# Rattus norvegicus Tyrosine-protein kinase FRK (Frk)

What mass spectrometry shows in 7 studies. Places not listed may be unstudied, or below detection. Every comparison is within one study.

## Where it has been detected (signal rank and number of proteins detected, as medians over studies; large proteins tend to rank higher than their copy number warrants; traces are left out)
NR8383 cells: #2800 of 6000 (1 study)
liver: #3200 of 4600 (3 studies, 990 to 4400)
INS-1E cells: #5800 of 10000 (1 study)

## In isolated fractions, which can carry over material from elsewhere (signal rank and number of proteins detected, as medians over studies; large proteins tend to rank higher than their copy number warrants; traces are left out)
L6 myoblasts, membranes: #1600 of 6200 (1 study)

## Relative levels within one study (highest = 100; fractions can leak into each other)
fractions of INS-1E cells: cytoplasm 100, whole 38, membranes 2

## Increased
3D spheroid culture vs 2D monolayer culture — primary cells from DMBA-induced mammary tumours of female Wistar rats, expanded in culture — 1.5x (n=5)

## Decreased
7-day myotubes vs undifferentiated myoblasts — membrane-enriched fraction of rat L6 myoblast cell line differentiated into myotubes — 1.6x (n=3)

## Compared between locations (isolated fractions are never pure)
cytoplasm vs total lysate — Rattus norvegicus INS-1E cells — 2.1x higher (n=3)